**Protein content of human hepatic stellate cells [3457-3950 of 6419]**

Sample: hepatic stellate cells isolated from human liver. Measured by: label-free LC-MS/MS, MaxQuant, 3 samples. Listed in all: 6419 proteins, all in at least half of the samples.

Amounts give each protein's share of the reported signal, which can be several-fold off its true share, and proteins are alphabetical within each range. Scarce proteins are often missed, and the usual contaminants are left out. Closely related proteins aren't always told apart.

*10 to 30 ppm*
- A2M (Alpha-2-macroglobulin)
- ABCA1 (Phospholipid-transporting ATPase ABCA1)
- ABI3BP (Target of Nesh-SH3)
- ACAD8 (Isobutyryl-CoA dehydrogenase, mitochondrial)
- ACBD5 (Acyl-CoA-binding domain-containing protein 5)
- ACVR1 (Activin receptor type-1)
- ADAM17 (Disintegrin and metalloproteinase domain-containing protein 17)
- ADAMTS12 (A disintegrin and metalloproteinase with thrombospondin motifs 12)
- AGAP3 (Arf-GAP with GTPase, ANK repeat and PH domain-containing protein 3)
- AGPAT2 (1-acyl-sn-glycerol-3-phosphate acyltransferase beta)
- AGRN (Agrin)
- AIDA (Axin interactor, dorsalization-associated protein)
- AKAP13 (A-kinase anchor protein 13)
- AKT2 (RAC-beta serine/threonine-protein kinase)
- ALG6 (Dolichyl pyrophosphate Man9GlcNAc2 alpha-1,3-glucosyltransferase)
- ANAPC1 (Anaphase-promoting complex subunit 1)
- ANK2 (Ankyrin-2)
- ANP32E (Acidic leucine-rich nuclear phosphoprotein 32 family member E)
- ARFGAP3 (ADP-ribosylation factor GTPase-activating protein 3)
- ARHGEF18 (Rho guanine nucleotide exchange factor 18)
- ARPP19 (cAMP-regulated phosphoprotein 19)
- ASCC2 (Activating signal cointegrator 1 complex subunit 2)
- ASPSCR1 (Tether containing UBX domain for GLUT4)
- ATG16L1 (Autophagy-related protein 16-1)
- ATM (Serine-protein kinase ATM)
- ATP13A2 (Polyamine-transporting ATPase 13A2)
- ATPAF2 (ATP synthase mitochondrial F1 complex assembly factor 2)
- B4GALT7 (Beta-1,4-galactosyltransferase 7)
- BCAR1 (Breast cancer anti-estrogen resistance protein 1)
- BCAS3 (BCAS3 microtubule associated cell migration factor)
- BLOC1S3 (Biogenesis of lysosome-related organelles complex 1 subunit 3)
- BOK (Bcl-2-related ovarian killer protein)
- BRK1 (Protein BRICK1)
- C1GALT1C1 (C1GALT1-specific chaperone 1)
- C1QTNF5 (Complement C1q tumor necrosis factor-related protein 5)
- CALCOCO1 (Calcium-binding and coiled-coil domain-containing protein 1)
- CALHM5 (Calcium homeostasis modulator protein 5)
- CAMK2G (Calcium/calmodulin-dependent protein kinase type II subunit gamma)
- CASP4 (Caspase-4)
- CCDC51 (Mitochondrial potassium channel)
- CCDC9 (Coiled-coil domain-containing protein 9)
- CCNK (Cyclin-K)
- CCNYL1 (Cyclin-Y-like protein 1)
- CCZ1/CCZ1B (Vacuolar fusion protein CCZ1 homolog)
- CDC23 (Cell division cycle protein 23 homolog)
- CDCP1 (CUB domain-containing protein 1)
- CDK11B (Cyclin-dependent kinase 11B)
- CDK9 (Cyclin-dependent kinase 9)
- CDKN2AIP (CDKN2A-interacting protein)
- CELF1 (CUGBP Elav-like family member 1)
- CERS5 (Ceramide synthase 5)
- CGREF1 (Cell growth regulator with EF hand domain protein 1)
- CHCHD1 (Small ribosomal subunit protein mS37)
- CHCHD4 (Mitochondrial intermembrane space import and assembly protein 40)
- CHMP1B (Charged multivesicular body protein 1b)
- CIAPIN1 (Anamorsin)
- CLDN1 (Claudin-1)
- CLDND1 (Claudin domain-containing protein 1)
- CLEC11A (C-type lectin domain family 11 member A)
- CLUH (Clustered mitochondria protein homolog)
- COA6 (Cytochrome c oxidase assembly factor 6 homolog)
- COG2 (Conserved oligomeric Golgi complex subunit 2)
- COG3 (Conserved oligomeric Golgi complex subunit 3)
- COMMD4 (COMM domain-containing protein 4)
- COMMD8 (COMM domain-containing protein 8)
- COPZ2 (Coatomer subunit zeta-2)
- COX15 (Heme A synthase COX15)
- COX6B1 (Cytochrome c oxidase subunit 6B1)
- COX7A2L (Cytochrome c oxidase subunit 7A2-like, mitochondrial)
- CPQ (Carboxypeptidase Q)
- CSTF2T (Cleavage stimulation factor subunit 2 tau variant)
- CTNS (Cystinosin)
- CTSL (Procathepsin L)
- CUL9 (Cullin-9)
- CYGB (Cytoglobin)
- CYP2U1 (Cytochrome P450 2U1)
- DCAF13 (DDB1- and CUL4-associated factor 13)
- DDHD2 (Triacylglycerol hydrolase DDHD2)
- DDX39A (ATP-dependent RNA helicase DDX39A)
- DDX56 (Probable ATP-dependent RNA helicase DDX56)
- DENND4C (DENN domain-containing protein 4C)
- DHODH (Dihydroorotate dehydrogenase (quinone), mitochondrial)
- DHRSX (Polyprenol dehydrogenase)
- DHTKD1 (2-oxoadipate dehydrogenase complex component E1)
- DHX37 (Probable ATP-dependent RNA helicase DHX37)
- DIAPH2 (Protein diaphanous homolog 2)
- DMD (Dystrophin)
- DNAJA4 (DnaJ homolog subfamily A member 4)
- DNTTIP2 (Deoxynucleotidyltransferase terminal-interacting protein 2)
- DOCK1 (Dedicator of cytokinesis protein 1)
- DUSP23 (Dual specificity protein phosphatase 23)
- DUT (Deoxyuridine 5'-triphosphate nucleotidohydrolase, mitochondrial)
- DYNLT3 (Dynein light chain Tctex-type 3)
- ELAPOR2 (Endosome/lysosome-associated apoptosis and autophagy regulator family member 2)
- ELP2 (Elongator complex protein 2)
- EMG1 (Ribosomal RNA small subunit methyltransferase NEP1)
- EML2 (Echinoderm microtubule-associated protein-like 2)
- ERBIN (Erbin)
- FAF1 (FAS-associated factor 1)
- FAM114A2 (Protein FAM114A2)
- FAR1 (Fatty acyl-CoA reductase 1)
- FASTKD2 (FAST kinase domain-containing protein 2, mitochondrial)
- FBXO7 (F-box only protein 7)
- FDX1 (Adrenodoxin, mitochondrial)
- FGF2 (Fibroblast growth factor 2)
- FHL3 (Four and a half LIM domains protein 3)
- FMR1 (Fragile X messenger ribonucleoprotein 1)
- FNTA (Protein farnesyltransferase/geranylgeranyltransferase type-1 subunit alpha)
- FNTB (Protein farnesyltransferase subunit beta)
- FRY (Protein furry homolog)
- FTO (Alpha-ketoglutarate-dependent dioxygenase FTO)
- GDAP2 (Ganglioside-induced differentiation-associated protein 2)
- GDE1 (Glycerophosphodiester phosphodiesterase 1)
- GET4 (Golgi to ER traffic protein 4 homolog)
- GLRX5 (Glutaredoxin-related protein 5, mitochondrial)
- GLTP (Glycolipid transfer protein)
- GMFG (Glia maturation factor gamma)
- GNA14 (Guanine nucleotide-binding protein subunit alpha-14)
- GPAT4 (Glycerol-3-phosphate acyltransferase 4)
- GPR176 (G-protein coupled receptor 176)
- GSTT2B/GSTT2 (Glutathione S-transferase theta-2B)
- HABP2 (Factor VII-activating protease)
- HARS2 (Histidine--tRNA ligase, mitochondrial)
- HDAC7 (Histone deacetylase 7)
- HDGFL3 (Hepatoma-derived growth factor-related protein 3)
- HERC2 (E3 ubiquitin-protein ligase HERC2)
- HIGD1A (HIG1 domain family member 1A, mitochondrial)
- HPRT1 (Hypoxanthine-guanine phosphoribosyltransferase)
- HS1BP3 (HCLS1-binding protein 3)
- HTATSF1 (17S U2 SnRNP complex component HTATSF1)
- HYCC1 (Hyccin)
- IFI30 (Gamma-interferon-inducible lysosomal thiol reductase)
- IFIT1 (Antiviral innate immune response effector IFIT1)
- IL1R1 (Interleukin-1 receptor type 1)
- IMPA1 (Inositol monophosphatase 1)
- IMPDH1 (Inosine-5'-monophosphate dehydrogenase 1)
- INPP5D (Phosphatidylinositol 3,4,5-trisphosphate 5-phosphatase 1)
- IPO11 (Importin-11)
- IPO13 (Importin-13)
- IPO8 (Importin-8)
- IRAK1 (Interleukin-1 receptor-associated kinase 1)
- IRF2BP2 (Interferon regulatory factor 2-binding protein 2)
- ITM2C (Integral membrane protein 2C)
- IWS1 (Protein IWS1 homolog)
- JPT1 (Jupiter microtubule associated homolog 1)
- KCMF1 (E3 ubiquitin-protein ligase KCMF1)
- KEAP1 (Kelch-like ECH-associated protein 1)
- KHDRBS3 (KH domain-containing, RNA-binding, signal transduction-associated protein 3)
- KIF3B (Kinesin-like protein KIF3B)
- KIFBP (KIF-binding protein)
- KIRREL1 (Kin of IRRE-like protein 1)
- KMO (Kynurenine 3-monooxygenase)
- KRAS (GTPase KRas)
- LAMA2 (Laminin subunit alpha-2)
- LAMTOR4 (Ragulator complex protein LAMTOR4)
- LARP4 (La-related protein 4)
- LARP4B (La-related protein 4B)
- LGMN (Legumain)
- LIG3 (DNA ligase 3)
- LMF1 (Lipase maturation factor 1)
- LPGAT1 (Acyl-CoA:lysophosphatidylglycerol acyltransferase 1)
- LRCH4 (Leucine-rich repeat and calponin homology domain-containing protein 4)
- LRRC41 (Leucine-rich repeat-containing protein 41)
- LRRK1 (Leucine-rich repeat serine/threonine-protein kinase 1)
- LSM6 (U6 snRNA-associated Sm-like protein LSm6)
- LTC4S (Leukotriene C4 synthase)
- LYPLAL1 (Lysophospholipase-like protein 1)
- MACROD1 (ADP-ribose glycohydrolase MACROD1)
- MAK16 (Protein MAK16 homolog)
- MAN1A1 (Mannosyl-oligosaccharide 1,2-alpha-mannosidase IA)
- MARK3 (MAP/microtubule affinity-regulating kinase 3)
- MASP1 (Mannan-binding lectin serine protease 1)
- MBNL2 (Muscleblind-like protein 2)
- MBOAT2 (Membrane-bound glycerophospholipid O-acyltransferase 2)
- MCM3 (DNA replication licensing factor MCM3)
- MCM5 (DNA replication licensing factor MCM5)
- MECR (Enoyl-[acyl-carrier-protein] reductase, mitochondrial)
- MEMO1 (Protein MEMO1)
- MFN1 (Mitofusin-1)
- MGA (MAX gene-associated protein)
- MGAT4B (Alpha-1,3-mannosyl-glycoprotein 4-beta-N-acetylglucosaminyltransferase B)
- MGRN1 (E3 ubiquitin-protein ligase MGRN1)
- MICU1 (Calcium uptake protein 1, mitochondrial)
- MINK1 (Misshapen-like kinase 1)
- MIX23 (Protein MIX23)
- MOSPD2 (Motile sperm domain-containing protein 2)
- MRPL18 (Large ribosomal subunit protein uL18m)
- MRPL28 (Large ribosomal subunit protein bL28m)
- MRPL42 (Large ribosomal subunit protein mL42)
- MRPL46 (Large ribosomal subunit protein mL46)
- MRPL58 (Large ribosomal subunit protein mL62)
- MRPL9 (Large ribosomal subunit protein bL9m)
- MRPS10 (Small ribosomal subunit protein uS10m)
- MRPS12 (Small ribosomal subunit protein uS12m)
- MRPS16 (Small ribosomal subunit protein bS16m)
- MRPS33 (Small ribosomal subunit protein mS33)
- MSI2 (RNA-binding protein Musashi homolog 2)
- MT-ND4 (NADH-ubiquinone oxidoreductase chain 4)
- MT-ND6 (NADH-ubiquinone oxidoreductase chain 6)
- MTMR9 (Myotubularin-related protein 9)
- MTRES1 (Mitochondrial transcription rescue factor 1)
- MYO10 (Unconventional myosin-X)
- NACC1 (Nucleus accumbens-associated protein 1)
- NAXE (NAD(P)H-hydrate epimerase)
- NBEAL1 (Neurobeachin-like protein 1)
- NCKIPSD (NCK-interacting protein with SH3 domain)
- NCS1 (Neuronal calcium sensor 1)
- NDUFAF4 (NADH dehydrogenase [ubiquinone] 1 alpha subcomplex assembly factor 4)
- NHERF1 (Na(+)/H(+) exchange regulatory cofactor NHE-RF1)
- NMD3 (60S ribosomal export protein NMD3)
- NMES1 (Normal mucosa of esophagus-specific gene 1 protein)
- NOL7 (U3 small nucleolar RNA-associated protein NOL7)
- NOP53 (Ribosome biogenesis protein NOP53)
- NOSIP (Nitric oxide synthase-interacting protein)
- NT5DC3 (5'-nucleotidase domain-containing protein 3)
- NUDT5 (ADP-sugar pyrophosphatase)
- NUMBL (Numb-like protein)
- NUP35 (Nucleoporin NUP35)
- OAS3 (2'-5'-oligoadenylate synthase 3)
- OCC1 (Overexpressed in colon carcinoma 1 protein)
- OGFOD3 (2-oxoglutarate and iron-dependent oxygenase domain-containing protein 3)
- OSBPL11 (Oxysterol-binding protein-related protein 11)
- OVCA2 (Esterase OVCA2)
- PAAF1 (Proteasomal ATPase-associated factor 1)
- PAPOLA (Poly(A) polymerase alpha)
- PARP9 (Protein mono-ADP-ribosyltransferase PARP9)
- PDPK1/PDPK2P (3-phosphoinositide-dependent protein kinase 1)
- PET100 (Protein PET100 homolog, mitochondrial)
- PEX16 (Peroxisomal membrane protein PEX16)
- PEX3 (Peroxisomal biogenesis factor 3)
- PEX5 (Peroxisomal targeting signal 1 receptor)
- PGAP6 (Post-GPI attachment to proteins factor 6)
- PGM2L1 (Glucose 1,6-bisphosphate synthase)
- PIGU (GPI-anchor transamidase component PIGU)
- PIK3C3 (Phosphatidylinositol 3-kinase catalytic subunit type 3)
- PIN1 (Peptidyl-prolyl cis-trans isomerase NIMA-interacting 1)
- PLCD1 (1-phosphatidylinositol 4,5-bisphosphate phosphodiesterase delta-1)
- PLPBP (Pyridoxal phosphate homeostasis protein)
- PMM2 (Phosphomannomutase 2)
- PNO1 (RNA-binding protein PNO1)
- PNPLA8 (Calcium-independent phospholipase A2-gamma)
- POLR1B (DNA-directed RNA polymerase I subunit RPA2)
- POMT1 (Protein O-mannosyl-transferase 1)
- PON2
- PPP1R21 (Protein phosphatase 1 regulatory subunit 21)
- PRKD1 (Serine/threonine-protein kinase D1)
- PRPF38A (Pre-mRNA-splicing factor 38A)
- PRPS2 (Ribose-phosphate pyrophosphokinase 2)
- PRRC2B (Protein PRRC2B)
- PSME4 (Proteasome activator complex subunit 4)
- PTBP3 (Polypyrimidine tract-binding protein 3)
- PXDC1 (PX domain-containing protein 1)
- PYM1 (Partner of Y14 and mago)
- RAB4B (Ras-related protein Rab-4B)
- RABGEF1 (Rab5 GDP/GTP exchange factor)
- RASA3 (Ras GTPase-activating protein 3)
- RB1CC1 (RB1-inducible coiled-coil protein 1)
- RBM22 (Pre-mRNA-splicing factor RBM22)
- RBM42 (RNA-binding protein 42)
- RDH13 (Retinol dehydrogenase 13)
- RFC3 (Replication factor C subunit 3)
- RILPL1 (RILP-like protein 1)
- RIN1 (Ras and Rab interactor 1)
- RNF31 (E3 ubiquitin-protein ligase RNF31)
- RNF40 (E3 ubiquitin-protein ligase BRE1B)
- RNMT (mRNA cap guanine-N(7) methyltransferase)
- RPP38 (Ribonuclease P protein subunit p38)
- RRM1 (Ribonucleoside-diphosphate reductase large subunit)
- RRP8 (Ribosomal RNA-processing protein 8)
- SAP18 (Histone deacetylase complex subunit SAP18)
- SARS2 (Serine--tRNA ligase, mitochondrial)
- SCAF11 (Protein SCAF11)
- SELENOM (Selenoprotein M)
- SFXN4 (Sideroflexin-4)
- SGCB (Beta-sarcoglycan)
- SH3D19 (SH3 domain-containing protein 19)
- SH3PXD2A (SH3 and PX domain-containing protein 2A)
- SHOC2 (Leucine-rich repeat protein SHOC-2)
- SIAE (Sialate O-acetylesterase)
- SIPA1L1 (Signal-induced proliferation-associated 1-like protein 1)
- SLAIN2 (SLAIN motif-containing protein 2)
- SLC11A2 (Natural resistance-associated macrophage protein 2)
- SLC2A13 (Proton myo-inositol cotransporter)
- SLC35A4 (SLC35A4 upstream open reading frame protein)
- SLC35C1 (GDP-fucose transporter 1)
- SLC39A11 (Zinc transporter ZIP11)
- SLC66A3 (Solute carrier family 66 member 3)
- SLMAP (Sarcolemmal membrane-associated protein)
- SMCHD1 (Structural maintenance of chromosomes flexible hinge domain-containing protein 1)
- SMIM20 (Small integral membrane protein 20)
- SPATA20 (Spermatogenesis-associated protein 20)
- SPECC1 (Cytospin-B)
- SPON2 (Spondin-2)
- SPRYD7 (SPRY domain-containing protein 7)
- SRGAP2 (SLIT-ROBO Rho GTPase-activating protein 2)
- SRPK2 (SRSF protein kinase 2)
- SRSF4 (Serine/arginine-rich splicing factor 4)
- SSH1 (Protein phosphatase Slingshot homolog 1)
- STAMBP (STAM-binding protein)
- STARD13 (StAR-related lipid transfer protein 13)
- STARD7 (StAR-related lipid transfer protein 7, mitochondrial)
- STEAP3 (Metalloreductase STEAP3)
- STK38 (Serine/threonine-protein kinase 38)
- STX6 (Syntaxin-6)
- SULF1 (Extracellular sulfatase Sulf-1)
- SULT1A1 (Sulfotransferase 1A1)
- SUMO1 (Small ubiquitin-related modifier 1)
- SYDE1 (Rho GTPase-activating protein SYDE1)
- SYS1 (Protein SYS1 homolog)
- TAOK2 (Serine/threonine-protein kinase TAO2)
- TBC1D10B (TBC1 domain family member 10B)
- TBC1D15 (TBC1 domain family member 15)
- TBC1D20 (TBC1 domain family member 20)
- TBC1D5 (TBC1 domain family member 5)
- TGFBR2 (TGF-beta receptor type-2)
- THOC6 (THO complex subunit 6)
- THUMPD3 (tRNA (guanine(6)-N(2))-methyltransferase THUMP3)
- TIMM23/TIMM23B (Mitochondrial import inner membrane translocase subunit Tim23)
- TIMM8A (Mitochondrial import inner membrane translocase subunit Tim8 A)
- TIMM8B (Mitochondrial import inner membrane translocase subunit Tim8 B)
- TIMP2 (Metalloproteinase inhibitor 2)
- TK2 (Thymidine kinase 2, mitochondrial)
- TMEM120A (Transmembrane protein 120A)
- TMEM131 (Transmembrane protein 131)
- TMEM201 (Transmembrane protein 201)
- TMEM9 (Proton-transporting V-type ATPase complex assembly regulator TMEM9)
- TMOD2 (Tropomodulin-2)
- TRAPPC1 (Trafficking protein particle complex subunit 1)
- TRAPPC6B (Trafficking protein particle complex subunit 6B)
- TRIM21 (E3 ubiquitin-protein ligase TRIM21)
- TRIM32 (E3 ubiquitin-protein ligase TRIM32)
- TRIR (Telomerase RNA component interacting RNase)
- TRNT1 (CCA tRNA nucleotidyltransferase 1, mitochondrial)
- TRRAP (Transformation/transcription domain associated protein)
- TTC27 (Tetratricopeptide repeat protein 27)
- TXNDC9 (Thioredoxin domain-containing protein 9)
- UAP1L1 (UDP-N-acetylhexosamine pyrophosphorylase-like protein 1)
- UBE2H (Ubiquitin-conjugating enzyme E2 H)
- UBE2K (Ubiquitin-conjugating enzyme E2 K)
- UBE2V2 (Ubiquitin-conjugating enzyme E2 variant 2)
- UBE3A (Ubiquitin-protein ligase E3A)
- UBE4B (Ubiquitin conjugation factor E4 B)
- UBQLN4 (Ubiquilin-4)
- UGCG (Ceramide glucosyltransferase)
- UPF2 (Regulator of nonsense transcripts 2)
- UTP3 (Something about silencing protein 10)
- UXS1 (UDP-glucuronic acid decarboxylase 1)
- VLDLR (Very low-density lipoprotein receptor)
- VPS25 (Vacuolar protein-sorting-associated protein 25)
- VPS37A (Vacuolar protein sorting-associated protein 37A)
- WASH3P/WASH2P/WASHC1/… (Putative WAS protein family homolog 3)
- WASL (Actin nucleation-promoting factor WASL)
- WDR13 (WD repeat-containing protein 13)
- WDR37 (WD repeat-containing protein 37)
- WDR55 (WD repeat-containing protein 55)
- WDR6 (tRNA (34-2'-O)-methyltransferase regulator WDR6)
- WDR7 (WD repeat-containing protein 7)
- XPNPEP3 (Xaa-Pro aminopeptidase 3)
- XPO4 (Exportin-4)
- XPO6 (Exportin-6)
- XPR1 (Solute carrier family 53 member 1)
- YY1 (Transcriptional repressor protein YY1)
- ZC3H14 (Zinc finger CCCH domain-containing protein 14)
- ZC3H4 (Zinc finger CCCH domain-containing protein 4)

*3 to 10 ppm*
- ABCG1 (ATP-binding cassette sub-family G member 1)
- ABHD11 (sn-1-specific diacylglycerol lipase ABHD11)
- ABLIM3 (Actin-binding LIM protein 3)
- ACSS3 (Acyl-CoA synthetase short-chain family member 3, mitochondrial)
- ACY1 (Aminoacylase-1)
- ACYP2 (Acylphosphatase-2)
- AIG1 (Androgen-induced gene 1 protein)
- ARF6 (ADP-ribosylation factor 6)
- ATOX1 (Copper transport protein ATOX1)
- B4GALT5 (Beta-1,4-galactosyltransferase 5)
- BCLAF3 (BCLAF1 and THRAP3 family member 3)
- BLOC1S2 (Biogenesis of lysosome-related organelles complex 1 subunit 2)
- BROX (BRO1 domain-containing protein BROX)
- CC2D1B (Coiled-coil and C2 domain-containing protein 1B)
- CCDC50 (Coiled-coil domain-containing protein 50)
- CCNY (Cyclin-Y)
- CD82 (CD82 antigen)
- CFH (Complement factor H)
- CLCN5/CLCN4 (H(+)/Cl(-) exchange transporter 5)
- CNEP1R1 (Nuclear envelope phosphatase-regulatory subunit 1)
- COG8 (Conserved oligomeric Golgi complex subunit 8)
- COMMD2 (COMM domain-containing protein 2)
- COPS7B (COP9 signalosome complex subunit 7b)
- CP (Ceruloplasmin)
- CRNKL1 (Crooked neck-like protein 1)
- D2HGDH (D-2-hydroxyglutarate dehydrogenase, mitochondrial)
- DCUN1D3 (DCN1-like protein 3)
- DDAH2 (Putative hydrolase DDAH2)
- DIMT1 (Dimethyladenosine transferase)
- DNASE2 (Deoxyribonuclease-2-alpha)
- DOP1B (Protein DOP1B)
- DPP9 (Dipeptidyl peptidase 9)
- DRAM2 (DNA damage-regulated autophagy modulator protein 2)
- DSE (Dermatan-sulfate epimerase)
- DYNLT1 (Dynein light chain Tctex-type 1)
- EMP1 (Epithelial membrane protein 1)
- EXOSC3 (Exosome complex component RRP40)
- FAM210A (Protein FAM210A)
- FKBP5 (Peptidyl-prolyl cis-trans isomerase FKBP5)
- FRMD8 (FERM domain-containing protein 8)
- GLIPR2 (Golgi-associated plant pathogenesis-related protein 1)
- GNE (Bifunctional UDP-N-acetylglucosamine 2-epimerase/N-acetylmannosamine kinase)
- GNPTAB (N-acetylglucosamine-1-phosphotransferase subunits alpha/beta)
- GPRC5A (Retinoic acid-induced protein 3)
- GTF2H4 (General transcription factor IIH subunit 4)
- GTF3C2 (General transcription factor 3C polypeptide 2)
- GTPBP1 (GTP-binding protein 1)
- HMGCS1 (Hydroxymethylglutaryl-CoA synthase, cytoplasmic)
- HPS6 (BLOC-2 complex member HPS6)
- HSDL1 (Inactive hydroxysteroid dehydrogenase-like protein 1)
- IQSEC1 (IQ motif and SEC7 domain-containing protein 1)
- IRF3 (Interferon regulatory factor 3)
- IRF9 (Interferon regulatory factor 9)
- ISLR (Immunoglobulin superfamily containing leucine-rich repeat protein)
- KCNK6 (Potassium channel subfamily K member 6)
- KLC2 (Kinesin light chain 2)
- LDAH (Lipid droplet-associated hydrolase)
- LETMD1 (LETM1 domain-containing protein 1)
- LHFPL2 (LHFPL tetraspan subfamily member 2 protein)
- LSM1 (U6 snRNA-associated Sm-like protein LSm1)
- MALT1 (Mucosa-associated lymphoid tissue lymphoma translocation protein 1)
- MCM2 (DNA replication licensing factor MCM2)
- MCM6 (DNA replication licensing factor MCM6)
- MEPCE (7SK snRNA methylphosphate capping enzyme)
- METTL1 (tRNA (guanine-N(7)-)-methyltransferase)
- MFSD5 (Molybdate-anion transporter)
- MID1 (E3 ubiquitin-protein ligase Midline-1)
- MRPL16 (Large ribosomal subunit protein uL16m)
- MRPS2 (Small ribosomal subunit protein uS2m)
- MRPS9 (Small ribosomal subunit protein uS9m)
- MYH2 (Myosin-2)
- NCOA5 (Nuclear receptor coactivator 5)
- NID1 (Nidogen-1)
- NIPA1 (Magnesium transporter NIPA1)
- NME4 (Nucleoside diphosphate kinase, mitochondrial)
- NOP14 (Nucleolar protein 14)
- NPM3 (Nucleoplasmin-3)
- NQO2 (Ribosyldihydronicotinamide dehydrogenase [quinone])
- NT5C (5'(3')-deoxyribonucleotidase, cytosolic type)
- NT5DC1 (5'-nucleotidase domain-containing protein 1)
- NUDT16L1 (Tudor-interacting repair regulator protein)
- PAF1 (RNA polymerase II-associated factor 1 homolog)
- PDP1 ([Pyruvate dehydrogenase [acetyl-transferring]]-phosphatase 1, mitochondrial)
- PEDS1 (Plasmanylethanolamine desaturase 1)
- PITHD1 (PITH domain-containing protein 1)
- PMVK (Phosphomevalonate kinase)
- POLR1A (DNA-directed RNA polymerase I subunit RPA1)
- POLR2G (DNA-directed RNA polymerase II subunit RPB7)
- PPP1R14A (Protein phosphatase 1 regulatory subunit 14A)
- PXMP2 (Peroxisomal membrane protein 2)
- RAB27B (Ras-related protein Rab-27B)
- RAB3A (Ras-related protein Rab-3A)
- RAB6B (Ras-related protein Rab-6B)
- RBCK1 (RanBP-type and C3HC4-type zinc finger-containing protein 1)
- RNF123 (E3 ubiquitin-protein ligase RNF123)
- RPS6KB1 (Ribosomal protein S6 kinase beta-1)
- S1PR2 (Sphingosine 1-phosphate receptor 2)
- SEMA5A (Semaphorin-5A)
- SEPTIN6 (Septin-6)
- SETD3 (Actin-histidine N-methyltransferase)
- SHC1 (SHC-transforming protein 1)
- SLC37A4 (Glucose-6-phosphate exchanger SLC37A4)
- SLC4A2 (Anion exchange protein 2)
- SLC7A6 (Y+L amino acid transporter 2)
- SMARCC1 (SWI/SNF complex subunit SMARCC1)
- SMC2 (Structural maintenance of chromosomes protein 2)
- SMG8 (Nonsense-mediated mRNA decay factor SMG8)
- SNX33 (Sorting nexin-33)
- SORT1 (Sortilin)
- STS (Steryl-sulfatase)
- SUGP2 (SURP and G-patch domain-containing protein 2)
- TBC1D24 (TBC1 domain family member 24)
- TFB2M (Dimethyladenosine transferase 2, mitochondrial)
- TGFBRAP1 (Transforming growth factor-beta receptor-associated protein 1)
- TIMM29 (Mitochondrial import inner membrane translocase subunit Tim29)
- TKFC (Triokinase/FMN cyclase)
- TMCO3 (Transmembrane and coiled-coil domain-containing protein 3)
- TRAPPC9 (Trafficking protein particle complex subunit 9)
- TUBGCP6 (Gamma-tubulin complex component 6)
- UBL4A (Ubiquitin-like protein 4A)
- UPP1 (Uridine phosphorylase 1)
- USP47 (Ubiquitin carboxyl-terminal hydrolase 47)
- VAMP8 (Vesicle-associated membrane protein 8)
- VBP1 (Prefoldin subunit 3)
- VPS36 (Vacuolar protein-sorting-associated protein 36)
- WDR48 (WD repeat-containing protein 48)
- XAB2 (Pre-mRNA-splicing factor SYF1)
- ZC3H7B (Zinc finger CCCH domain-containing protein 7B)
- ZFYVE16 (Zinc finger FYVE domain-containing protein 16)
- ZPR1 (Zinc finger protein ZPR1)